# VPS35L, VPS35 endosomal protein-sorting factor-like in Homo sapiens (entries 1 to 258 of 517)

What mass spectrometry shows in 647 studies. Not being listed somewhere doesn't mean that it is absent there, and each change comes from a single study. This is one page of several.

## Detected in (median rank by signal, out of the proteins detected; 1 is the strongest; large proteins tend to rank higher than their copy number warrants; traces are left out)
- synovial membrane [#740 of 7000 (1 study)]
- skeletal muscle [#630 of 3100 (6 studies, 59 to 3200)]
- cervical squamous cell carcinoma cells [#990 of 6300 (1 study)]
- 1BR3-hTERT cells [#1100 of 7400 (1 study)]
- TIG-3 cells [#1100 of 6700 (1 study)]
- THP-1 macrophages (Homo sapiens with Vaccinia virus) [#1100 of 7200 (1 study)]
- kidney tubulointerstitium [#1100 of 6800 (1 study)]
- skeletal muscle fibers [#660 of 2100 (4 studies, 230 to 1100)]
- fibroblasts (Homo sapiens with Murine respirovirus) [#1300 of 7300 (1 study)]
- pleura [#1100 of 5500 (1 study)]
- NCI-H660 cells [#1500 of 9500 (1 study)]
- mesangial cells [#1300 of 6800 (1 study)]
- AML blasts [#1200 of 5800 (2 studies, 490 to 1900)]
- fibroblasts (Homo sapiens with human cytomegalovirus) [#1300 of 6600 (1 study)]
- kidney cortex [#1300 of 6200 (1 study)]
- iPSC-derived retinal pigment epithelium [#1500 of 7600 (1 study)]
- ovarian clear cell carcinoma cells [#1400 of 6100 (1 study)]
- iPSC-derived neuronal cells [#1600 of 7600 (1 study)]
- exocrine pancreas parenchyma [#1400 of 5900 (1 study)]
- SaOS-2 cells [#1500 of 7000 (1 study)]
- MCF7 and T47D cells [#1600 of 7400 (1 study)]
- MEL202 R625G-DEG cells [#1600 of 7900 (1 study)]
- Tig120 fibroblasts [#1100 of 3500 (1 study)]
- aortic smooth muscle cells [#1300 of 5300 (1 study)]
- iPSC-derived midbrain progenitor cells [#1500 of 6700 (1 study)]
- coronary artery smooth muscle cells [#1200 of 4000 (1 study)]
- retinal pigment epithelium [#1600 of 7100 (1 study)]
- HFFF-TERT fibroblasts (Homo sapiens with Human betaherpesvirus 5) [#1600 of 7000 (2 studies, 1200 to 2000)]
- monocytes (Homo sapiens with Zika virus) [#1000 of 2800 (1 study)]
- synovial fibroblasts [#1500 of 6000 (1 study)]
- HFFF-TERT fibroblasts (Homo sapiens with human cytomegalovirus) [#1500 of 5800 (1 study)]
- foreskin fibroblasts [#1700 of 7200 (1 study)]
- lentoid bodies [#1900 of 8700 (1 study)]
- GSC456 glioblastoma stem cells [#1700 of 7000 (1 study)]
- myotubes [#1500 of 4800 (1 study)]
- bone marrow mesenchymal stromal cells [#1600 of 5800 (1 study)]
- D283 Med cells [#2100 of 9600 (1 study)]
- Ewing sarcoma cells [#1800 of 7300 (1 study)]
- triple-negative breast cancer cells [#1000 of 2300 (1 study)]
- pancreatic stroma [#1600 of 5300 (1 study)]
- OCI-Ly1 cells [#1900 of 7900 (1 study)]
- skeletal muscle myotubes [#1300 of 3400 (2 studies, 1100 to 1500)]
- valve interstitial cells [#1900 of 7600 (1 study)]
- adrenal medulla [#1100 of 2400 (1 study)]
- fibroblasts [#1900 of 6800 (5 studies, 1300 to 4300)]
- iPSC-derived neural cells [#2100 of 8300 (1 study)]
- blood outgrowth endothelial cells [#2100 of 8300 (1 study)]
- peripheral blood mononuclear cells [#1800 of 6300 (3 studies, 1500 to 3200)]
- T24 cells [#2000 of 7700 (2 studies, 1600 to 2500)]
- HFFF-TERT fibroblasts [#1900 of 6900 (2 studies, 1500 to 2300)]
- macrophages [#1400 of 3600 (2 studies, 980 to 1800)]
- cardiac endothelial cells [#2100 of 8400 (1 study)]
- placenta barrier model [#1900 of 7000 (1 study)]
- microglia [#2000 of 7200 (1 study)]
- kidney endothelial cells [#2200 of 8500 (1 study)]
- cultured breast cell line [#2000 of 6900 (1 study)]
- NCI-H929 cells [#2200 of 8500 (1 study)]
- 2-cell embryo [#1900 of 6100 (1 study)]
- lung endothelial cells [#2200 of 8500 (1 study)]
- glioma stem cells [#2200 of 8500 (2 studies, 1100 to 3400)]
- UPMD2 cells [#1400 of 3200 (1 study)]
- white matter [#2000 of 6900 (1 study)]
- iPSC-derived macrophages [#1700 of 4500 (4 studies, 1300 to 1700)]
- HFFF-TERT fibroblasts (Homo sapiens with Vaccinia virus) [#2100 of 6900 (2 studies, 1700 to 2400)]
- liver endothelial cells [#2300 of 8400 (1 study)]
- HCCLM3 cells [#1900 of 5800 (1 study)]
- monocyte-derived macrophages [#1900 of 5700 (6 studies, 970 to 3100)]
- NT2 cells [#2000 of 6100 (2 studies, 98 to 3800)]
- blood neutrophils [#1600 of 3900 (8 studies, middle half 1400 to 2000)]
- LNCaP AI cells [#2100 of 6700 (1 study)]
- TEX cells [#2100 of 6800 (1 study)]
- stem cell-derived cardiomyocyte aggregates [#1600 of 4000 (1 study)]
- HUVEC [#2100 of 6500 (5 studies, 1700 to 2700)]
- brain endothelial cells [#2400 of 8500 (1 study)]
- endothelial cells [#1700 of 4300 (1 study)]
- A549-hACE2 cells [#2100 of 6700 (1 study)]
- SK-MEL-28 cells [#2700 of 11000 (1 study)]
- peripheral blood leukemia cells [#2000 of 5600 (3 studies, 1900 to 2000)]
- iPSC-derived endothelial cells [#2200 of 6700 (1 study)]
- Burkitt lymphoma tumor [#1800 of 4900 (1 study)]
- sputum [#1300 of 2600 (1 study)]
- high-grade glioma [#1800 of 4600 (1 study)]
- HT-1080 cells [#2400 of 8500 (2 studies, 2400 to 2500)]
- hepatic stellate cells [#2100 of 6400 (1 study)]
- kidney [#1700 of 4200 (4 studies, 1100 to 2100)]
- organotypic epidermis [#2200 of 6700 (1 study)]
- pancreatic tumor [#2400 of 8200 (2 studies, 2000 to 2900)]
- NB1 cells [#2500 of 8300 (2 studies, 1900 to 3000)]
- A549-hACE2 cells (Homo sapiens with Severe acute respiratory syndrome coronavirus 2) [#2200 of 6700 (1 study)]
- internal thoracic artery endothelial cells [#1500 of 3000 (1 study)]
- iPSC-derived microglia [#1900 of 5000 (2 studies, 1200 to 2600)]
- adrenal gland [#2300 of 6900 (2 studies, 2000 to 2500)]
- HFFF2 cells [#2200 of 6700 (1 study)]
- HFFF2 cells (Homo sapiens with Human betaherpesvirus 5) [#2200 of 6800 (1 study)]
- U-87 MG cells [#2300 of 7400 (3 studies, 1800 to 2700)]
- bone marrow mesenchymal progenitor cells [#1600 of 3500 (1 study)]
- monocytes [#1600 of 3400 (2 studies, 1100 to 2100)]
- iPSC-derived cortical neurons [#2000 of 5500 (2 studies, 1600 to 2400)]
- dermal microvascular endothelial cells [#2300 of 6700 (2 studies, 940 to 3600)]
- neutrophils [#1600 of 3200 (3 studies, 1300 to 1900)]
- skin mast cells [#1500 of 2900 (1 study)]
- aortic endothelial cells [#2200 of 6100 (2 studies, 2100 to 2300)]
- A549-ACE2 cells [#2200 of 6000 (2 studies, 2000 to 2300)]
- A549-ACE2 cells (Homo sapiens with Severe acute respiratory syndrome coronavirus 2) [#2200 of 6000 (2 studies, 2000 to 2400)]
- DAOY cells [#2200 of 5900 (2 studies, 1800 to 2500)]
- mesenchymal stem cells [#2300 of 6900 (2 studies, 2300 to 2400)]
- hTERT RPE-1 cells [#2500 of 7800 (2 studies, 1300 to 3700)]
- peripheral blood AML blasts [#2100 of 5500 (1 study)]
- BT-549 cells [#2400 of 7200 (2 studies, 2100 to 2800)]
- dermal fibroblasts [#2200 of 5700 (8 studies, middle half 1600 to 2900)]
- HFF-1 cells (Homo sapiens with Human betaherpesvirus 5) [#2100 of 5100 (1 study)]
- QH cells [#1700 of 3500 (1 study)]
- low-density neutrophils [#1700 of 3200 (1 study)]
- thoracic aorta [#2400 of 6800 (1 study)]
- intestine [#1500 of 2600 (1 study)]
- mature monocyte-derived dendritic cells [#1800 of 3800 (1 study)]
- GP2d cells [#2400 of 6200 (1 study)]
- cardiac organoids [#1900 of 3900 (1 study)]
- trophectoderm-like cells [#2800 of 8600 (1 study)]
- endothelial colony forming cells [#2700 of 8300 (1 study)]
- cortical organoids [#2100 of 4800 (3 studies, 2000 to 2900)]
- naive T cells [#2200 of 5400 (1 study)]
- HFF-1 cells [#2200 of 5400 (3 studies, 2200 to 2900)]
- articular chondrocytes [#2600 of 7200 (1 study)]
- Purkinje cells [#1800 of 3400 (1 study)]
- Flp-In T-REx 293 cells [#2800 of 8300 (1 study)]
- adipose tissue mast cells [#1700 of 3000 (1 study)]
- SW1990 cells [#2600 of 7000 (1 study)]
- OV81.2 cells [#2600 of 7200 (1 study)]
- Merkel cell carcinoma xenograft tumor (Homo sapiens with Mus musculus) [#3200 of 11000 (1 study)]
- A2780 cells [#2600 of 7300 (3 studies, 2300 to 4000)]
- leukemic stem/progenitor cells [#2700 of 7800 (1 study)]
- cerebral organoids [#2600 of 7200 (4 studies, 2400 to 3100)]
- tumor interstitial fluid [#1500 of 2200 (1 study)]
- thyroid gland [#2000 of 4100 (2 studies, 1700 to 2200)]
- mammary epithelial and breast cancer cell lines [#2000 of 4300 (1 study)]
- kidney tubules [#2200 of 5000 (1 study)]
- skin-derived mast cells [#2000 of 4100 (1 study)]
- UPMM3 cells [#1800 of 3200 (1 study)]
- A549-ACE2 cells (Homo sapiens with Severe acute respiratory syndrome-related coronavirus) [#2400 of 5700 (1 study)]
- MDA-MB-231 cells [#2500 of 6400 (9 studies, middle half 2000 to 3000)]
- MOLM-13 cells [#2700 of 7600 (2 studies, 2700 to 2800)]
- bone marrow stromal stem cells [#1900 of 3700 (1 study)]
- tumor-associated macrophages [#2100 of 4700 (2 studies, 1400 to 2800)]
- iPSC-derived myoblasts [#2400 of 5700 (1 study)]
- memory T cells [#2300 of 5500 (1 study)]
- ML-2 cells [#2400 of 5800 (1 study)]
- osteoblasts [#2700 of 7100 (1 study)]
- HMC3 cells [#2900 of 8200 (1 study)]
- pericytes [#2600 of 6500 (1 study)]
- heart left ventricle [#2600 of 6800 (2 studies, 2300 to 3000)]
- acute myeloid leukemia cells [#2100 of 4300 (1 study)]
- PSN1 cells [#3000 of 8900 (1 study)]
- brain microvascular endothelial cells [#2400 of 5300 (3 studies, 2200 to 3300)]
- JJN-3 cells [#3000 of 8400 (1 study)]
- SGBS preadipocytes [#1600 of 2600 (1 study)]
- MRC-5 cells [#1900 of 3500 (1 study)]
- differentiated neural progenitor cells [#2500 of 5900 (1 study)]
- breast [#2300 of 5000 (2 studies, 1800 to 2800)]
- pancreatic cancer cells [#2600 of 6300 (1 study)]
- skull [#1900 of 3300 (1 study)]
- left ventricle [#2400 of 5300 (4 studies, 1600 to 2700)]
- BJ-5ta cells [#2600 of 6400 (1 study)]
- NBL-S cells [#2000 of 3900 (1 study)]
- A549 cells (Homo sapiens with Human adenovirus C serotype 5) [#2500 of 5600 (1 study)]
- LS180 cells [#3400 of 11000 (1 study)]
- THP-1 macrophages [#2400 of 5500 (7 studies, 1100 to 3300)]
- sperm [#2700 of 6800 (2 studies, 1700 to 3700)]
- melanoma [#2800 of 7300 (3 studies, 2600 to 3000)]
- colon goblet cells [#2700 of 6800 (1 study)]
- lung [#2800 of 7300 (4 studies, 1400 to 3100)]
- skin [#2300 of 4700 (5 studies, 1400 to 2600)]
- glioblastoma cells [#3100 of 8700 (2 studies, 1800 to 4500)]
- cancer-associated fibroblasts [#2700 of 6700 (2 studies, 2400 to 3100)]
- induced neurons [#2900 of 7600 (3 studies, 2900 to 3500)]
- liver sinusoidal endothelial cells [#2800 of 6800 (1 study)]
- A549 cells (Homo sapiens with Influenza B virus) [#2500 of 5300 (1 study)]
- SNU-387 cells [#2700 of 6300 (2 studies, 1300 to 4100)]
- MelJuSo cells [#2800 of 6700 (1 study)]
- colon cancer cells [#2700 of 6100 (1 study)]
- H4 cells [#2400 of 5100 (1 study)]
- BJ fibroblasts [#1700 of 2500 (1 study)]
- bone marrow mesenchymal stem cells [#2500 of 5500 (2 studies, 2100 to 3000)]
- mobilized peripheral blood CD34+ cells [#3100 of 8300 (1 study)]
- cultured cancer cells [#3100 of 8300 (1 study)]
- SIG-M5 cells [#2600 of 5800 (1 study)]
- circulating osteoprogenitor cells [#1800 of 2900 (1 study)]
- umbilical vein endothelial cells [#2600 of 5900 (3 studies, 2200 to 2700)]
- DLD-1 cells [#3000 of 7800 (4 studies, 1700 to 3300)]
- midbrain organoids [#2700 of 6300 (1 study)]
- EA.hy926 cells [#3100 of 7900 (2 studies, 2200 to 3900)]
- OCI-AML3 cells [#2700 of 6000 (1 study)]
- EOL-1 cells [#2600 of 5900 (1 study)]
- ME-1 cells [#2600 of 5800 (1 study)]
- blastocyst [#2600 of 5800 (1 study)]
- A549 cells (Homo sapiens with Influenza A virus) [#2900 of 7100 (4 studies, 2300 to 3800)]
- bone marrow plasma cells [#2400 of 4900 (2 studies, 2400 to 2500)]
- liver [#2500 of 5000 (12 studies, middle half 2100 to 3300)]
- iPSC-derived cardiomyocytes [#2800 of 6500 (3 studies, 2700 to 5000)]
- fibroblasts (Homo sapiens with Human betaherpesvirus 5) [#2900 of 6900 (1 study)]
- carotid atherosclerotic plaque [#2300 of 4400 (1 study)]
- colon mucosa [#2500 of 4900 (1 study)]
- VCaP cells [#2900 of 7100 (1 study)]
- dental pulp stem cells [#2300 of 4400 (1 study)]
- dermal lymphatic endothelial cells [#2400 of 4600 (1 study)]
- MV4-11 cells [#3000 of 7000 (4 studies, 2300 to 4900)]
- NALM-6 cells [#3200 of 8100 (1 study)]
- CD34+ hematopoietic stem/progenitor cells [#3000 of 7000 (1 study)]
- AML cells [#2700 of 5800 (4 studies, 1700 to 3400)]
- UPMM2 cells [#1900 of 3000 (1 study)]
- brain [#2500 of 5100 (3 studies, 2400 to 2800)]
- liver spheroids [#2700 of 5900 (1 study)]
- LGG275 astrocytoma cells [#2600 of 5300 (1 study)]
- germinal vesicle oocytes [#2800 of 6000 (1 study)]
- PLB-985 cells [#2700 of 5900 (1 study)]
- HL-60 cells [#2700 of 5500 (4 studies, 1300 to 3200)]
- ovarian tumor [#3100 of 7300 (3 studies, 2500 to 3500)]
- A549 cells [#3000 of 7100 (20 studies, middle half 2200 to 3500)]
- Jurkat cells [#3000 of 7100 (10 studies, middle half 2700 to 3400)]
- KGN cells [#2300 of 4100 (3 studies, 1800 to 3300)]
- meibomian gland carcinoma cells [#2200 of 3800 (1 study)]
- Mono-Mac-6 cells [#2800 of 6000 (1 study)]
- HEK293A cells [#2400 of 4400 (1 study)]
- skin fibroblasts [#2400 of 4400 (7 studies, 1700 to 2800)]
- myocardium [#2800 of 6000 (1 study)]
- pheochromocytoma cells [#2200 of 3600 (1 study)]
- RPE1 cells [#2600 of 5100 (2 studies, 2500 to 2700)]
- TT cells [#3300 of 8100 (1 study)]
- anterior lens capsule [#2700 of 5500 (1 study)]
- pericytes (Homo sapiens with Human immunodeficiency virus 1 with Severe acute respiratory syndrome coronavirus 2) [#2900 of 6500 (1 study)]
- Ewing sarcoma xenograft tumors (Homo sapiens with Mus musculus) [#2700 of 5600 (1 study)]
- paraganglioma [#2100 of 3500 (1 study)]
- iPSC-derived neurons [#3200 of 7500 (4 studies, 2700 to 3700)]
- platelets [#2200 of 3600 (2 studies, 1800 to 2600)]
- liver metastasis [#3100 of 7000 (1 study)]
- KBM-7 cells [#3200 of 7500 (1 study)]
- K562 cells [#3100 of 6900 (16 studies, middle half 2300 to 3900)]
- substantia nigra [#2700 of 5200 (1 study)]
- Ramos cells [#3000 of 6700 (2 studies, 2700 to 3400)]
- PL-21 cells [#2800 of 5700 (1 study)]
- MM6 cells [#2900 of 5900 (1 study)]
- pancreatic islets [#2700 of 5200 (2 studies, 2300 to 3100)]
- iPSC-derived cardiac cells [#3100 of 6800 (1 study)]
- coronary artery endothelial cells [#2300 of 3900 (2 studies, 1900 to 2800)]
- JHOC-5 cells [#3100 of 6900 (2 studies, 2400 to 3900)]
- 3D bone model [#2200 of 3300 (1 study)]
- pericytes (Homo sapiens with Severe acute respiratory syndrome coronavirus 2) [#3000 of 6500 (1 study)]
- bronchial epithelial cells (Homo sapiens with Severe acute respiratory syndrome-related coronavirus) [#2800 of 5400 (1 study)]
- brown adipocytes [#2100 of 3100 (1 study)]
- premotor cortex [#2300 of 3700 (1 study)]
- peripheral blood leukocytes [#2400 of 4100 (1 study)]
- intermediate monocytes [#2400 of 4100 (1 study)]
- cultured adipocytes [#3000 of 6000 (1 study)]
- T47D cells [#3000 of 6200 (2 studies, 2300 to 3700)]
- kidney organoids [#2500 of 4200 (1 study)]
- H460 cells [#3100 of 6500 (1 study)]
- exocrine pancreas [#3200 of 6700 (1 study)]
- ES-2 cells [#2700 of 4800 (1 study)]